# Gallus gallus NELFCD (Negative elongation factor complex member C/D)

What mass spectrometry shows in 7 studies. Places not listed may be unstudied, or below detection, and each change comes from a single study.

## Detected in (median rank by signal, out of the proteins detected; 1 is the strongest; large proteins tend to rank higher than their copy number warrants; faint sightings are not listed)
- bursa of Fabricius (Gallus gallus with Reticuloendotheliosis virus) [rank 1500 of 5600 (1 study)]
- DT40 cells [rank 1700 of 5100 (2 studies, 1200 to 2100)]
- chondrogenic micromass culture [rank 2400 of 5900 (1 study)]
- brain [rank 2600 of 6300 (1 study)]
- midbrain [rank 3100 of 5800 (1 study)]
- liver [rank 3300 of 5300 (1 study)]

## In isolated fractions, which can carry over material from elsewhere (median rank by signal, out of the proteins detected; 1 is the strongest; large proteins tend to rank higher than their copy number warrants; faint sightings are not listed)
- DT40 cells, chromatin [rank 1500 of 5700 (1 study)]